Title: Pmf1 Polyamine-modulated factor 1 in Rattus norvegicus [D3ZEH8]

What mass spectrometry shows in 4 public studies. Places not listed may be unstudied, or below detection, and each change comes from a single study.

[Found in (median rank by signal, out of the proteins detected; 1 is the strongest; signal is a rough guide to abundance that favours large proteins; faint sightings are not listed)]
* astrocytes	rank 2300 of 3700 (1 study)
* PC12 cells	rank 2500 of 3900 (1 study)
* INS-1 cells	rank 3000 of 4600 (1 study)
* heart primordium	rank 3900 of 7200 (1 study)
* primitive heart tube	rank 4100 of 7100 (1 study)